**Whole-cell proteome of the thermoalkaliphile Caldalkalibacillus thermarum TA2.A1 [1-415 of 1246]**

Caldalkalibacillus thermarum TA2.A1 is a thermoalkaliphilic bacterium that grows best around pH 9.5 and 65 °C and tolerates pH from about 7.5 to 11. Cells were grown aerobically in rich medium at 65 °C in shake flasks, and a whole-cell lysate was digested with trypsin and analysed by label-free shotgun proteomics. Whole-cell lysates capture mostly soluble proteins and tend to under-represent integral membrane proteins.

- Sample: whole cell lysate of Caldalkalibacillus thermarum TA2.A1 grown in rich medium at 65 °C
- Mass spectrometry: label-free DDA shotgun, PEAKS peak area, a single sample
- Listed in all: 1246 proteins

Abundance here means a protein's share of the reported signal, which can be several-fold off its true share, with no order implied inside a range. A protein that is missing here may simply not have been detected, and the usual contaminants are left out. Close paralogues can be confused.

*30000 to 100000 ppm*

| Id | Protein name |
| --- | --- |
| QZT34418.1 | elongation factor Tu |
| QZT34590.1 | chaperonin GroEL |

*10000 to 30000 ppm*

| Id | Name |
| --- | --- |
| QZT32575.1 | peroxiredoxin |
| QZT33081.1 | peroxiredoxin |
| QZT33335.1 | superoxide dismutase |
| QZT33601.1 | thioredoxin |
| QZT33759.1 | Fe-S cluster assembly protein SufD |
| QZT33760.1 | Fe-S cluster assembly ATPase SufC |
| QZT33886.1 | ArsJ-associated glyceraldehyde-3-phosphate dehydrogenase |
| QZT34194.1 | class II fructose-1 6-bisphosphate aldolase |
| QZT34248.1 | alanine dehydrogenase |
| QZT34313.1 | pyridoxal 5'-phosphate synthase lyase subunit PdxS |
| QZT34589.1 | co-chaperone GroES |
| QZT34770.1 | NADP-dependent isocitrate dehydrogenase |
| QZT34971.1 | ketol-acid reductoisomerase |

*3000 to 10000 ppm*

| Gene or accession | Protein |
| --- | --- |
| QZT32481.1 | dioxygenase |
| QZT32698.1 | D-amino-acid transaminase |
| QZT32699.1 | vitamin B12-dependent ribonucleotide reductase |
| QZT32761.1 | malate synthase A |
| QZT32849.1 | dihydroxy-acid dehydratase |
| QZT32890.1 | catalase/peroxidase HPI |
| QZT32954.1 | 2-oxoacid:acceptor oxidoreductase subunit alpha |
| QZT33026.1 | GTP-sensing pleiotropic transcriptional regulator CodY |
| QZT33263.1 | pyruvate carboxylase |
| QZT33343.1 | dihydrolipoyl dehydrogenase |
| QZT33344.1 | 2-oxo acid dehydrogenase subunit E2 |
| QZT33345.1 | alpha-ketoacid dehydrogenase subunit beta |
| QZT33346.1 | pyruvate dehydrogenase (acetyl-transferring) E1 component subunit alpha |
| QZT33378.1 | flotillin-like protein FloA |
| QZT33382.1 | histidine triad nucleotide-binding protein |
| QZT33399.1 | molecular chaperone DnaK |
| QZT33542.1 | trigger factor |
| QZT33547.1 | homocysteine synthase |
| QZT33595.1 | succinate dehydrogenase flavoprotein subunit |
| QZT33636.1 | NAD(P)/FAD-dependent oxidoreductase |
| QZT33756.1 | Fe-S cluster assembly protein SufB |
| QZT33758.1 | cysteine desulfurase |
| QZT33805.1 | ABC transporter substrate-binding protein |
| QZT33807.1 | L-glutamate gamma-semialdehyde dehydrogenase |
| QZT33818.1 | adenosylmethionine--8-amino-7-oxononanoate transaminase |
| QZT33828.1 | nicotinate-nucleotide--dimethylbenzimidazole phosphoribosyltransferase |
| QZT33830.1 | cobyrinate a c-diamide synthase |
| QZT33833.1 | bifunctional cobalt-precorrin-7 (C(5))-methyltransferase/cobalt-precorrin-6B (C(15))-methyltransferase |
| QZT33835.1 | precorrin-8X methylmutase |
| QZT33839.1 | acyl-CoA dehydrogenase family protein |
| QZT33842.1 | catalase/peroxidase HPI |
| QZT33867.1 | FAD-dependent oxidoreductase |
| QZT33882.1 | phosphopyruvate hydratase |
| QZT33885.1 | phosphoglycerate kinase |
| QZT33937.1 | ribosome-associated translation inhibitor RaiA |
| QZT34073.1 | gamma-glutamyltransferase family protein |
| QZT34095.1 | extracellular solute-binding protein |
| QZT34166.1 | F0F1 ATP synthase subunit beta |
| QZT34168.1 | F0F1 ATP synthase subunit alpha |
| QZT34179.1 | serine hydroxymethyltransferase |
| QZT34257.1 | inositol-3-phosphate synthase |
| QZT34310.1 | IMP dehydrogenase |
| QZT34337.1 | methionine--tRNA ligase |
| QZT34390.1 | ATP-dependent protease ATP-binding subunit ClpC |
| QZT34536.1 | glutamate-5-semialdehyde dehydrogenase |
| QZT34542.1 | NAD(P)H:quinone oxidoreductase |
| QZT34612.1 | adenylosuccinate lyase |
| QZT34645.1 | ferritin-like domain-containing protein |
| QZT34817.1 | thiol peroxidase |
| QZT34859.1 | glutathione ABC transporter substrate-binding protein |
| QZT34898.1 | aconitate hydratase AcnA |
| QZT34946.1 | citrate synthase |
| QZT35232.1 | ABC transporter substrate-binding protein |
| QZT35312.1 | type I-B CRISPR-associated protein Cas7/Csh2 |
| QZT35337.1 | metal-dependent hydrolase |
| QZT35345.1 | branched-chain-amino-acid transaminase |
| QZT35416.1 | type I glutamate--ammonia ligase |
| QZT35420.1 | recombinase RecA |

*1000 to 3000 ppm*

| Gene or accession | Protein name |
| --- | --- |
| QZT32528.1 | cysteine synthase A |
| QZT32578.1 | thiaminase II |
| QZT32580.1 | D-alanine--D-alanine ligase |
| QZT32599.1 | phosphoglycerate dehydrogenase |
| QZT32601.1 | inorganic diphosphatase |
| QZT32617.1 | Glu/Leu/Phe/Val dehydrogenase |
| QZT32625.1 | 30S ribosomal protein S1 |
| QZT32671.1 | Glu/Leu/Phe/Val dehydrogenase |
| QZT32673.1 | thiamine pyrophosphate-dependent dehydrogenase E1 component subunit alpha |
| QZT32713.1 | nucleoside-diphosphate kinase |
| QZT32750.1 | pyridoxal phosphate-dependent aminotransferase |
| QZT32788.1 | carboxypeptidase M32 |
| QZT32855.1 | 1 4-dihydroxy-2-naphthoyl-CoA synthase |
| QZT32911.1 | MBL fold metallo-hydrolase |
| QZT32913.1 | sulfurtransferase TusA family protein |
| QZT32933.1 | YwhD family protein |
| QZT32935.1 | RNA chaperone Hfq |
| QZT32953.1 | 2-oxoacid:ferredoxin oxidoreductase subunit beta |
| QZT32971.1 | aspartate-semialdehyde dehydrogenase |
| QZT32988.1 | proline--tRNA ligase |
| QZT32993.1 | ribosome recycling factor |
| QZT32995.1 | translation elongation factor Ts |
| QZT33032.1 | succinate--CoA ligase subunit alpha |
| QZT33033.1 | ADP-forming succinate--CoA ligase subunit beta |
| QZT33080.1 | alkyl hydroperoxide reductase subunit F |
| QZT33094.1 | isoleucine--tRNA ligase |
| QZT33103.1 | arginine--tRNA ligase |
| QZT33122.1 | adenosylhomocysteinase |
| QZT33129.1 | N-acetyltransferase |
| QZT33150.1 | 6 7-dimethyl-8-ribityllumazine synthase |
| QZT33175.1 | MBL fold metallo-hydrolase |
| QZT33258.1 | SDR family oxidoreductase |
| QZT33266.1 | acetate--CoA ligase |
| QZT33269.1 | ornithine--oxo-acid transaminase |
| QZT33282.1 | thiamine phosphate synthase |
| QZT33316.1 | molybdopterin biosynthesis protein |
| QZT33358.1 | Nif3-like dinuclear metal center hexameric protein |
| QZT33527.1 | valine--tRNA ligase |
| QZT33531.1 | glutamate-1-semialdehyde 2 1-aminomutase |
| QZT33532.1 | porphobilinogen synthase |
| QZT33599.1 | aspartate kinase |
| QZT33621.1 | electron transfer flavoprotein subunit beta/FixA family protein |
| QZT33628.1 | transketolase |
| QZT33746.1 | metal ABC transporter substrate-binding protein |
| QZT33757.1 | SUF system NifU family Fe-S cluster assembly protein |
| QZT33812.1 | tryptophanase |
| QZT33827.1 | hypothetical protein HUR95_16735 |
| QZT33831.1 | precorrin-4 C(11)-methyltransferase |
| QZT33832.1 | precorrin-2 C(20)-methyltransferase |
| QZT33836.1 | sirohydrochlorin chelatase |
| QZT33837.1 | precorrin-3B C(17)-methyltransferase |
| QZT33841.1 | 3-hydroxyacyl-CoA dehydrogenase |
| QZT33853.1 | heme-dependent peroxidase |
| QZT33883.1 | 2 3-bisphosphoglycerate-independent phosphoglycerate mutase |
| QZT33884.1 | triose-phosphate isomerase |
| QZT34029.1 | methionine adenosyltransferase |
| QZT34140.1 | 3-hydroxyacyl-ACP dehydratase FabZ |
| QZT34176.1 | acetyl-CoA C-acetyltransferase |
| QZT34290.1 | tRNA uridine-5-carboxymethylaminomethyl(34) synthesis enzyme MnmG |
| QZT34314.1 | pyridoxal 5'-phosphate synthase glutaminase subunit PdxT |
| QZT34315.1 | serine--tRNA ligase |
| QZT34347.1 | ribose-phosphate diphosphokinase |
| QZT34348.1 | 50S ribosomal protein L25/general stress protein Ctc |
| QZT34356.1 | HU family DNA-binding protein |
| QZT34370.1 | cysteine synthase A |
| QZT34379.1 | lysine--tRNA ligase |
| QZT34389.1 | protein arginine kinase |
| QZT34411.1 | 50S ribosomal protein L7/L12 |
| QZT34413.1 | DNA-directed RNA polymerase subunit beta |
| QZT34414.1 | DNA-directed RNA polymerase subunit beta' |
| QZT34423.1 | 50S ribosomal protein L2 |
| QZT34426.1 | 30S ribosomal protein S3 |
| QZT34432.1 | 50S ribosomal protein L5 |
| QZT34434.1 | 30S ribosomal protein S8 |
| QZT34435.1 | 50S ribosomal protein L6 |
| QZT34448.1 | DNA-directed RNA polymerase subunit alpha |
| QZT34456.1 | P-loop NTPase |
| QZT34493.1 | phosphoglucosamine mutase |
| QZT34584.1 | polyamine aminopropyltransferase |
| QZT34600.1 | glutamine-hydrolyzing GMP synthase |
| QZT34619.1 | bifunctional phosphoribosylaminoimidazolecarboxamide formyltransferase/IMP cyclohydrolase |
| QZT34643.1 | aliphatic sulfonate ABC transporter substrate-binding protein |
| QZT34653.1 | Asp-tRNA(Asn)/Glu-tRNA(Gln) amidotransferase subunit GatA |
| QZT34654.1 | Asp-tRNA(Asn)/Glu-tRNA(Gln) amidotransferase subunit GatB |
| QZT34669.1 | fumarate hydratase |
| QZT34681.1 | glutamate synthase large subunit |
| QZT34741.1 | type I-B CRISPR-associated protein Cas7/Cst2/DevR |
| QZT34753.1 | TIGR02556 family CRISPR-associated protein |
| QZT34769.1 | amidohydrolase |
| QZT34827.1 | NAD-dependent succinate-semialdehyde dehydrogenase |
| QZT34828.1 | NAD(P)-dependent oxidoreductase |
| QZT34845.1 | D-2-hydroxyacid dehydrogenase |
| QZT34868.1 | guanylate kinase |
| QZT34908.1 | glucose-6-phosphate isomerase |
| QZT34939.1 | NAD-dependent malic enzyme |
| QZT34942.1 | pyruvate kinase |
| QZT34947.1 | NADP-dependent isocitrate dehydrogenase |
| QZT34948.1 | malate dehydrogenase |
| QZT34969.1 | acetolactate synthase large subunit |
| QZT34973.1 | 3-isopropylmalate dehydrogenase |
| QZT34989.1 | phosphate/phosphite/phosphonate ABC transporter substrate-binding protein |
| QZT35062.1 | tyrosine--tRNA ligase |
| QZT35063.1 | 30S ribosomal protein S4 |
| QZT35103.1 | phosphate propanoyltransferase |
| QZT35127.1 | YjcG family protein |
| QZT35177.1 | bis-aminopropyl spermidine synthase family protein |
| QZT35265.1 | AbrB/MazE/SpoVT family DNA-binding domain-containing protein |
| QZT35267.1 | RidA family protein |
| QZT35272.1 | glutamate--tRNA ligase |
| QZT35295.1 | LLM class oxidoreductase |
| QZT35373.1 | 2 3 4 5-tetrahydropyridine-2 6-dicarboxylate N-acetyltransferase |
| QZT35457.1 | bifunctional hydroxymethylpyrimidine kinase/phosphomethylpyrimidine kinase |
| QZT35459.1 | thiazole synthase |
| QZT35467.1 | zinc-binding dehydrogenase |
| QZT35480.1 | NAD(+) synthase |
| QZT35484.1 | ribonuclease PH |
| QZT35495.1 | leucyl aminopeptidase |
| QZT35523.1 | cobalamin biosynthesis protein |

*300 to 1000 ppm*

| Gene or accession | Protein name |
| --- | --- |
| QZT32486.1 | M20 peptidase aminoacylase family protein |
| QZT32520.1 | ferredoxin |
| QZT32537.1 | YtoQ family protein |
| QZT32538.1 | penicillin-binding protein 1A |
| QZT32581.1 | UDP-N-acetylmuramoyl-tripeptide--D-alanyl-D-alanine ligase |
| QZT32588.1 | preQ(1) synthase |
| QZT32600.1 | alanine--glyoxylate aminotransferase family protein |
| QZT32642.1 | Xaa-Pro peptidase family protein |
| QZT32651.1 | acetyl-CoA carboxylase biotin carboxylase subunit |
| QZT32659.1 | 1-deoxy-D-xylulose-5-phosphate synthase |
| QZT32672.1 | dihydrolipoyl dehydrogenase |
| QZT32674.1 | 2-oxo acid dehydrogenase subunit E2 |
| QZT32681.1 | tryptophan--tRNA ligase |
| QZT32695.1 | glycine cleavage system aminomethyltransferase GcvT |
| QZT32696.1 | aminomethyl-transferring glycine dehydrogenase subunit GcvPB |
| QZT32706.1 | HU family DNA-binding protein |
| QZT32707.1 | GTP cyclohydrolase I FolE |
| QZT32708.1 | trp RNA-binding attenuation protein MtrB |
| QZT32722.1 | histidinol-phosphate transaminase |
| QZT32728.1 | YpiF family protein |
| QZT32751.1 | asparagine--tRNA ligase |
| QZT32795.1 | guanylate kinase |
| QZT32813.1 | ACP S-malonyltransferase |
| QZT32814.1 | 3-oxoacyl-[acyl-carrier-protein] reductase |
| QZT32816.1 | beta-ketoacyl-ACP synthase II |
| QZT32846.1 | type 1 glutamine amidotransferase |
| QZT32865.1 | (S)-benzoin forming benzil reductase |
| QZT32901.1 | peroxiredoxin |
| QZT32907.1 | MBL fold metallo-hydrolase |
| QZT32914.1 | sulfurtransferase TusA family protein |
| QZT32918.1 | pyridoxine/pyridoxal/pyridoxamine kinase |
| QZT32934.1 | BrxA/BrxB family bacilliredoxin |
| QZT32948.1 | cytochrome c oxidase subunit I |
| QZT32949.1 | cytochrome c oxidase subunit II |
| QZT32955.1 | stage V sporulation protein SpoVS |
| QZT32969.1 | ribonuclease J |
| QZT32976.1 | polyribonucleotide nucleotidyltransferase |
| QZT32981.1 | 30S ribosome-binding factor RbfA |
| QZT32982.1 | translation initiation factor IF-2 |
| QZT32996.1 | 30S ribosomal protein S2 |
| QZT33027.1 | ATP-dependent protease ATPase subunit HslU |
| QZT33091.1 | TAXI family TRAP transporter solute-binding subunit |
| QZT33105.1 | cell division protein FtsZ |
| QZT33106.1 | cell division protein FtsA |
| QZT33141.1 | response regulator transcription factor |
| QZT33143.1 | cytochrome c biogenesis protein ResB |
| QZT33151.1 | bifunctional 3 4-dihydroxy-2-butanone-4-phosphate synthase/GTP cyclohydrolase II |
| QZT33152.1 | riboflavin synthase |
| QZT33153.1 | bifunctional diaminohydroxyphosphoribosylaminopyrimidine deaminase/5-amino-6-(5-phosphoribosylamino)uracil reductase RibD |
| QZT33163.1 | pyrimidine-nucleoside phosphorylase |
| QZT33165.1 | purine-nucleoside phosphorylase |
| QZT33178.1 | pyridoxamine 5'-phosphate oxidase family protein |
| QZT33185.1 | DUF1054 domain-containing protein |
| QZT33196.1 | acetoin utilization AcuB family protein |
| QZT33285.1 | oxygen-insensitive NADPH nitroreductase |
| QZT33296.1 | sn-glycerol-3-phosphate ABC transporter ATP-binding protein UgpC |
| QZT33311.1 | molybdopterin molybdotransferase MoeA |
| QZT33320.1 | aldehyde ferredoxin oxidoreductase family protein |
| QZT33328.1 | extracellular solute-binding protein |
| QZT33336.1 | ribonuclease J |
| QZT33338.1 | redoxin domain-containing protein |
| QZT33356.1 | 4-hydroxy-3-methylbut-2-enyl diphosphate reductase |
| QZT33414.1 | leucine--tRNA ligase |
| QZT33436.1 | type I glutamate--ammonia ligase |
| QZT33456.1 | transcription elongation factor GreA |
| QZT33463.1 | alanine--tRNA ligase |
| QZT33468.1 | cysteine desulfurase |
| QZT33469.1 | Rrf2 family transcriptional regulator |
| QZT33470.1 | AAA family ATPase |
| QZT33472.1 | aspartate--tRNA ligase |
| QZT33473.1 | histidine--tRNA ligase |
| QZT33512.1 | rod shape-determining protein |
| QZT33526.1 | bifunctional folylpolyglutamate synthase/dihydrofolate synthase |
| QZT33534.1 | hydroxymethylbilane synthase |
| QZT33538.1 | endopeptidase La |
| QZT33594.1 | succinate dehydrogenase iron-sulfur subunit |
| QZT33612.1 | substrate-binding domain-containing protein |
| QZT33620.1 | electron transfer flavoprotein subunit alpha/FixB family protein |
| QZT33622.1 | enoyl-CoA hydratase |
| QZT33625.1 | endonuclease MutS2 |
| QZT33635.1 | NAD(P)/FAD-dependent oxidoreductase |
| QZT33638.1 | diaminopimelate epimerase |
| QZT33642.1 | cadmium-translocating P-type ATPase |
| QZT33733.1 | bifunctional cystathionine gamma-lyase/homocysteine desulfhydrase |
| QZT33735.1 | NifU family protein |
| QZT33747.1 | FAD-dependent thymidylate synthase |
| QZT33762.1 | MetQ/NlpA family ABC transporter substrate-binding protein |
| QZT33763.1 | methionine ABC transporter ATP-binding protein |
| QZT33794.1 | glycine cleavage system protein GcvH |
| QZT33829.1 | cobyric acid synthase |
| QZT33840.1 | acetyl-CoA C-acetyltransferase |
| QZT33848.1 | ferrochelatase |
| QZT33913.1 | YpdA family putative bacillithiol disulfide reductase |
| QZT33915.1 | SCO family protein |
| QZT33919.1 | anthranilate phosphoribosyltransferase |
| QZT33922.1 | sulfate adenylyltransferase |
| QZT34024.1 | DegV family protein |
| QZT34050.1 | phosphocholine cytidylyltransferase family protein |
| QZT34062.1 | nucleotidyltransferase domain-containing protein |
| QZT34063.1 | DUF86 domain-containing protein |
| QZT34068.1 | glutathione ABC transporter substrate-binding protein |
| QZT34076.1 | LacI family DNA-binding transcriptional regulator |
| QZT34079.1 | carbohydrate kinase |
| QZT34084.1 | SEC-C domain-containing protein |
| QZT34119.1 | cysteine hydrolase |
| QZT34145.1 | rod shape-determining protein |
| QZT34161.1 | NADH-quinone oxidoreductase subunit D |
| QZT34165.1 | F0F1 ATP synthase subunit epsilon |
| QZT34167.1 | F0F1 ATP synthase subunit gamma |
| QZT34169.1 | F0F1 ATP synthase subunit delta |
| QZT34170.1 | F0F1 ATP synthase subunit B |
| QZT34177.1 | UDP-N-acetylglucosamine 2-epimerase (non-hydrolyzing) |
| QZT34178.1 | uracil phosphoribosyltransferase |
| QZT34180.1 | TIGR01440 family protein |
| QZT34181.1 | ribose 5-phosphate isomerase B |
| QZT34182.1 | methyl-accepting chemotaxis protein |
| QZT34183.1 | low molecular weight protein arginine phosphatase |
| QZT34184.1 | threonylcarbamoyl-AMP synthase |
| QZT34187.1 | peptide chain release factor 1 |
| QZT34192.1 | class II fructose-bisphosphatase |
| QZT34200.1 | 3-hydroxybutyryl-CoA dehydrogenase |
| QZT34201.1 | acetyl-CoA C-acetyltransferase |
| QZT34202.1 | 4Fe-4S dicluster domain-containing protein |
| QZT34203.1 | mechanosensitive ion channel family protein |
| QZT34238.1 | AMP-binding protein |
| QZT34239.1 | isocitrate lyase |
| QZT34246.1 | NADP-dependent phosphogluconate dehydrogenase |
| QZT34255.1 | response regulator transcription factor |
| QZT34259.1 | adenylosuccinate synthase |
| QZT34266.1 | 30S ribosomal protein S6 |
| QZT34272.1 | BMC domain-containing protein |
| QZT34299.1 | DNA polymerase III subunit beta |
| QZT34311.1 | D-alanyl-D-alanine carboxypeptidase |
| QZT34323.1 | YbaB/EbfC family nucleoid-associated protein |
| QZT34349.1 | aminoacyl-tRNA hydrolase |
| QZT34367.1 | ATP-dependent zinc metalloprotease FtsH |
| QZT34368.1 | type III pantothenate kinase |
| QZT34375.1 | dihydropteroate synthase |
| QZT34388.1 | UvrB/UvrC motif-containing protein |
| QZT34397.1 | 2-C-methyl-D-erythritol 2 4-cyclodiphosphate synthase |
| QZT34399.1 | cysteine--tRNA ligase |
| QZT34407.1 | transcription termination/antitermination protein NusG |
| QZT34408.1 | 50S ribosomal protein L11 |
| QZT34409.1 | 50S ribosomal protein L1 |
| QZT34410.1 | 50S ribosomal protein L10 |
| QZT34417.1 | 30S ribosomal protein S7 |
| QZT34419.1 | 30S ribosomal protein S10 |
| QZT34420.1 | 50S ribosomal protein L3 |
| QZT34421.1 | 50S ribosomal protein L4 |
| QZT34424.1 | 30S ribosomal protein S19 |
| QZT34428.1 | 50S ribosomal protein L29 |
| QZT34431.1 | 50S ribosomal protein L24 |
| QZT34436.1 | 50S ribosomal protein L18 |
| QZT34437.1 | 30S ribosomal protein S5 |
| QZT34441.1 | adenylate kinase |
| QZT34446.1 | 30S ribosomal protein S13 |
| QZT34447.1 | 30S ribosomal protein S11 |
| QZT34454.1 | 30S ribosomal protein S9 |
| QZT34481.1 | gamma carbonic anhydrase family protein |
| QZT34491.1 | arginase |
| QZT34494.1 | glutamine--fructose-6-phosphate transaminase (isomerizing) |
| QZT34534.1 | homoserine O-succinyltransferase |
| QZT34544.1 | aldo/keto reductase |
| QZT34586.1 | cyclic pyranopterin monophosphate synthase MoaC |
| QZT34587.1 | MogA/MoaB family molybdenum cofactor biosynthesis protein |
| QZT34610.1 | 5-(carboxyamino)imidazole ribonucleotide mutase |
| QZT34620.1 | phosphoribosylamine--glycine ligase |
| QZT34632.1 | flagellin |
| QZT34639.1 | NAD-dependent DNA ligase LigA |
| QZT34641.1 | ABC transporter ATP-binding protein |
| QZT34647.1 | NAD(P)H-hydrate dehydratase |
| QZT34682.1 | D-glycerate dehydrogenase |
| QZT34687.1 | TIGR01777 family oxidoreductase |
| QZT34695.1 | SDR family oxidoreductase |
| QZT34702.1 | glycine/betaine/sarcosine/D-proline family reductase selenoprotein B |
| QZT34719.1 | N-acetyl-gamma-glutamyl-phosphate reductase |
| QZT34725.1 | argininosuccinate synthase |
| QZT34740.1 | type I-B CRISPR-associated protein Cas8b1/Cst1 |
| QZT34754.1 | type I-B CRISPR-associated protein Cas5b |
| QZT34776.1 | dipeptidase |
| QZT34792.1 | acryloyl-CoA reductase |
| QZT34829.1 | YciI family protein |
| QZT34843.1 | molybdopterin-dependent oxidoreductase |
| QZT34875.1 | iron-containing alcohol dehydrogenase |
| QZT34877.1 | NADPH dehydrogenase NamA |
| QZT34889.1 | 2-oxoglutarate dehydrogenase complex dihydrolipoyllysine-residue succinyltransferase |
| QZT34912.1 | SDR family oxidoreductase |
| QZT34970.1 | acetolactate synthase small subunit |
| QZT34974.1 | 3-isopropylmalate dehydratase large subunit |
| QZT34976.1 | threonine--tRNA ligase |
| QZT34991.1 | phenylalanine--tRNA ligase subunit alpha |
| QZT34992.1 | phenylalanine--tRNA ligase subunit beta |
| QZT35003.1 | gamma carbonic anhydrase family protein |
| QZT35054.1 | aminopeptidase |
| QZT35056.1 | YtxH domain-containing protein |
| QZT35057.1 | bifunctional 3-deoxy-7-phosphoheptulonate synthase/chorismate mutase |
| QZT35060.1 | 5'-methylthioadenosine/adenosylhomocysteine nucleosidase |
| QZT35105.1 | molybdenum cofactor biosynthesis protein MoaB |
| QZT35121.1 | enoyl-ACP reductase FabI |
| QZT35158.1 | helicase-exonuclease AddAB subunit AddA |
| QZT35218.1 | preprotein translocase subunit SecA |
| QZT35230.1 | metallophosphatase family protein |
| QZT35245.1 | RraA family protein |
| QZT35248.1 | fructose-6-phosphate aldolase |
| QZT35256.1 | thioredoxin-dependent thiol peroxidase |
| QZT35302.1 | hypothetical protein HUR95_05105 |
| QZT35322.1 | CoA-binding protein |
| QZT35340.1 | acetyl-CoA carboxylase carboxyl transferase subunit alpha |
| QZT35341.1 | 6-phosphofructokinase |
| QZT35346.1 | translation initiation factor IF-3 |
| QZT35363.1 | helicase-exonuclease AddAB subunit AddB |
| QZT35380.1 | elongation factor P |
| QZT35382.1 | acetyl-CoA carboxylase biotin carboxyl carrier protein |
| QZT35389.1 | aminomethyl-transferring glycine dehydrogenase subunit GcvPA |
| QZT35394.1 | flavodoxin-dependent (E)-4-hydroxy-3-methylbut-2-enyl-diphosphate synthase |
| QZT35402.1 | conserved virulence factor C family protein |
| QZT35419.1 | ribonuclease Y |
| QZT35421.1 | 4-hydroxy-tetrahydrodipicolinate synthase |
| QZT35452.1 | Asp23/Gls24 family envelope stress response protein |
| QZT35458.1 | glycine oxidase ThiO |
| QZT35469.1 | kinase/pyrophosphorylase |
| QZT35472.1 | nucleotide exchange factor GrpE |
| QZT35524.1 | precorrin-6A reductase |
| QZT35527.1 | thioredoxin family protein |

The chaperonin GroEL with its co-chaperone GroES and elongation factor Tu lead the list, as expected for a growing bacterial culture. The SufB, SufC and SufD iron-sulfur cluster assembly proteins also rank high, as do several oxidative-stress enzymes, including superoxide dismutase, thioredoxin, peroxiredoxins and a catalase/peroxidase. Enzymes of cobalamin biosynthesis, such as precorrin-8X methylmutase, are also prominent.